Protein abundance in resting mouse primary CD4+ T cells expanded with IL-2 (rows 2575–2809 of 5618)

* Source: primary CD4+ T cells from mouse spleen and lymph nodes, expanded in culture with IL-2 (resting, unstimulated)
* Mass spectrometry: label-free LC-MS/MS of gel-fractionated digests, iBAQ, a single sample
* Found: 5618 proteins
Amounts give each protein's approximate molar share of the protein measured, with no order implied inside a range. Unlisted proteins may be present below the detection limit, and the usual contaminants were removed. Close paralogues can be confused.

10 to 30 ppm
gene	accession
Acap2	Q6ZQK5
Acy1	Q99JW2
Adprs	Q8CG72
Akr1e2	Q9DCT1
Anapc2	Q8BZQ7
Anapc4	Q91W96
Ap3m1	Q9JKC8
Apaf1	O88879
Arglu1	Q3UL36
Arhgap27	A2AB59
Arid1b	E9Q4N7
Arid2	E9Q7E2
Asrgl1	Q8C0M9
Atm	Q62388
Atp2b4	Q6Q477
Baz1a	O88379
Bcl7b/Bcl7a	Q921K9
Bet1	O35623
Bles03	Q8VD62
Bola1	Q9D8S9
Brix1	Q9DCA5
Brox	Q8K2Q7
Bysl	O54825
Carm1	Q9WVG6
Ccdc134	Q8C7V8
Ccnk	O88874
Ccnt1	Q9QWV9
Cd2ap	Q9JLQ0
Cdk5	P49615
Cdk9	Q99J95
Cdkn2aip	Q8BI72
Cebpz	P53569
Chaf1b	Q9D0N7
Chmp1a	Q921W0
Chmp1b1	Q99LU0
Cnot10	Q8BH15
Cnot2	Q8C5L3
Commd10	Q8JZY2
Commd2	Q8BXC6
Commd5	Q8R395
Comtd1	Q8BIG7
Cr1l	Q64735
Csnk2a2	O54833
Ctr9	Q62018
Cul5	Q9D5V5
Cwf19l1	Q8CI33
Cyb561d2	Q9WUE3
Cyp51a1	Q8K0C4
Dcaf1	Q80TR8
Dcaf8	Q8N7N5
Dctn3	Q9Z0Y1
Dgkz	Q80UP3
Dglucy	Q8BH86
Dhx8	A2A4P0
Dimt1	Q9D0D4
Dpf2	Q61103
Dpm3	Q9D1Q4
Dtd2	Q8BHA3
Dus3l	Q91XI1
Edc3	Q8K2D3
Eea1	Q8BL66
Ehmt2	Q9Z148
Eif2d	Q61211
Eif4a2	P10630
Ep400	Q8CHI8
Epb41	P48193
Ercc6l	Q8BHK9
Eri1	Q7TMF2
Fgd3	O88842
Fgfr1op2	Q9CRA9
Fnta	Q61239
Fryl	F8VQ05
Gale	Q8R059
Galnt7	Q80VA0
Gbp5	Q8CFB4
Gclm	O09172
Gins2	Q9D600
Gmip	Q6PGG2
Gmppa	Q922H4
Gna13	P27601
Golga3	P55937
Gsdma2/Gsdma	Q32M21
Gstz1	Q9WVL0
Hells	Q60848
Hemgn	Q9ERZ0
Hexa	P29416
Hikeshi	Q9DD02
Hm13	Q9D8V0
Icam2	P35330
Iigp1	Q9QZ85
Inpp5b	Q8K337
Irf2	P23906
Isg20	Q9JL16
Itpr3	P70227
Jak1	P52332
Jak3	Q62137
Kat7	Q5SVQ0
Klf13	Q9JJZ6
Kntc1	Q8C3Y4
Lancl2	Q9JJK2
Larp7	Q05CL8
Lef1	P27782
Lgals9	O08573
Lin7c	O88952
Lrba	Q9ESE1
LRWD1	Q8BUI3
Mad1l1	Q9WTX8
Mark2	Q05512
Max	P28574
Mcm3ap	Q9WUU9
Med11	Q9D8C6
Med20	Q9R0X0
Mrpl11	Q9CQF0
Mrpl14	Q9D1I6
Mrpl17	Q9D8P4
Mrpl27	Q99N92
Mrpl28	Q9D1B9
Mrpl33	Q9CQP0
Mrpl39	Q9JKF7
Mrpl44	Q9CY73
Mrpl45	Q9D0Q7
Mrpl50	Q8VDT9
Mrps18b	Q99N84
Mrps24	Q9CQV5
Mrps26	Q80ZS3
Mrps27	Q8BK72
Mta1	Q8K4B0
Mycbp	Q9EQS3
Nanp	Q9CPT3
Ncstn	P57716
Ndufs7	Q9DC70
Nebl	Q9DC07
Nek9	Q8K1R7
Nelfe	P19426
Nfatc2ip	O09130
Nfu1	Q9QZ23
Nit1	Q8VDK1
Nle1	Q8VEJ4
Nmes1	Q810Q5
Noc2l	Q9WV70
Nomo1	Q6GQT9
Nop9	Q8BMC4
Nptn	P97300
Nt5c2	Q3V1L4
Nt5c3a	Q9D020
Nt5dc1	Q8C5P5
Ntpcr	Q9CQA9
Nudt14	Q9D142
Ormdl2	Q9CQZ0
Paf1	Q8K2T8
Pcbd2	Q9CZL5
Pccb	Q99MN9
Pcnt	P48725
Pdk1	Q8BFP9
Phip	Q8VDD9
Pigs	Q6PD26
Pih1d1	Q9CQJ2
Pik3r4	Q8VD65
Pogz	Q8BZH4
Pop1	Q9D4G5
Ppwd1	Q8CEC6
Prkaca	P05132
Pttg1ip	Q8R143
Pum1	Q80U78
Pum2	Q80U58
Pxn	Q8VI36
Rabgap1l	A6H6A9
Rap2c/Rap2a	Q8BU31
Rapgef6	Q5NCJ0
Rasa1	E9PYG6
Rbbp6	P97868
Rbl1	Q64701
Rbm26	Q6NZN0
Rbm6	S4R1W5
Rftn1	Q6A0D4
Rgs14	P97492
Ripk1	Q60855
Ripor2	Q80U16
Rnf2	Q9CQJ4
Rock1	P70335
Rpl7l1	Q9D8M4
Rragc	Q99K70
Sap30bp	Q02614
Sdr39u1	Q5M8N4
Setd1a	E9PYH6
Sh3glb2	Q8R3V5
Slc25a22	Q9D6M3
Slc25a24	Q8BMD8
Slc6a6	O35316
Slc7a1	Q09143
Snrnp27	Q8K194
Snx9	Q91VH2
Sp3	O70494
Stat2	Q9WVL2
Swap70	Q6A028
Syf2	Q9D198
Taf15	Q8BQ46
Tamm41	Q3TUH1
Tbp	P29037
Tesc	Q9JKL5
Thoc7	Q7TMY4
Thyn1	Q91YJ3
Timm8b	P62077
Tle5	P63002
Tox4	Q8BU11
Trappc1	Q5NCF2
Trappc4	Q9ES56
Trappc6b	Q9D289
Trip13	Q3UA06
Trmt1l	A2RSY6
Trp53i11	Q4QQM4
Tssc4	Q9JHE7
Tut4	B2RX14
Uap1l1	Q3TW96
Ubqln4	Q99NB8
Urb1	Q571H0
Usp3	Q91W36
Utp3	Q9JI13
Vamp4	O70480
Vat1	Q62465
Vcpip1	Q8CDG3
Vps26b	Q8C0E2
Vps37b	Q8R0J7
Vrk3	Q8K3G5
Washc5	Q8C2E7
Wdr26	Q8C6G8
Wdr6	Q99ME2
Wdr76	A6PWY4
Wtap	Q9ER69
Xdh	Q00519
Ylpm1	Q9R0I7
Zc3h14	Q8BJ05
Zc3h15	Q3TIV5
Znf326	O88291
Zzef1	Q5SSH7